Sus scrofa Zw10 kinetochore protein (ZW10)

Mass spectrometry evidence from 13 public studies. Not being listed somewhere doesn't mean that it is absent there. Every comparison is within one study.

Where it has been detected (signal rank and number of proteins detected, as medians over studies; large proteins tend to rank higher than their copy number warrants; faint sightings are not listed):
- granulosa cells [#950 of 3700 (2 studies, 840 to 1100)]
- pancreas [#1500 of 6500 (2 studies, 1200 to 1800)]
- anterior pituitary cells [#1700 of 6400 (1 study)]
- pancreatic ductal organoids [#2000 of 8300 (1 study)]
- pituitary gland [#2100 of 6400 (1 study)]
- stomach fundus [#1500 of 2400 (1 study)]
- ileum [#1800 of 3300 (1 study)]
- liver [#2400 of 5600 (1 study)]
- endometrium [#2300 of 5100 (1 study)]
- proximal colon [#2200 of 3500 (1 study)]
- jejunum [#2200 of 3500 (1 study)]
- left atrium [#2800 of 5200 (1 study)]
- left ventricle [#2800 of 5000 (1 study)]
- cecum [#2400 of 3500 (1 study)]
- right ventricle [#3000 of 5000 (1 study)]
- right atrium [#3200 of 5200 (1 study)]
- caudate nucleus [#3200 of 5100 (1 study)]
- lung [#3500 of 6100 (1 study)]